DMC1, Meiotic recombination protein DMC1, Saccharomyces cerevisiae [P25453]

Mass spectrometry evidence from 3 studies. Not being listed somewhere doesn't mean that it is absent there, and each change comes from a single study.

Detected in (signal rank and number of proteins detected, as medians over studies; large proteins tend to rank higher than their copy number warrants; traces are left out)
- meiotic cells [#250 of 2600 (1 study)]

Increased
- 5 h vs 0 h in sporulation medium — diploid SK1 budding yeast cells — 2x (n=3)
- 10 h vs 0 h in sporulation medium — diploid SK1 budding yeast cells — 1.8x (n=3)
- ndt80 deletion vs wild type, both at 10 h in sporulation medium — diploid SK1 budding yeast cells — 1.6x (n=3)
- oleate vs glucose as carbon source — whole cells of Saccharomyces cerevisiae strain BY4741 — quantified only in oleate (n=4)